Title: Gallus gallus Golgin subfamily A member 7 (GOLGA7)

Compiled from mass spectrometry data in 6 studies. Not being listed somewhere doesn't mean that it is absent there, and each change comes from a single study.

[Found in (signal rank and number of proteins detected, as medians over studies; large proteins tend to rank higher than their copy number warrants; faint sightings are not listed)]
midbrain: rank 2900 of 5800 (1 study)
DT40 cells: rank 3600 of 6100 (1 study)
bursa of Fabricius (Gallus gallus with Reticuloendotheliosis virus): rank 3500 of 5600 (1 study)
brain: rank 4100 of 6300 (1 study)

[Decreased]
chondrogenic micromass cultures from chicken embryonic limb bud chondroprogenitor cells; day 6 vs day 1 of chondrogenic culture: 3.9× (n=3)

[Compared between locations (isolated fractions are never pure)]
Gallus gallus embryo cells; migrasomes (collagen) vs cell body: 2.3× higher (n=3)
Gallus gallus embryo cells; migrasomes (trypsin) vs cell body: 2× higher (n=2)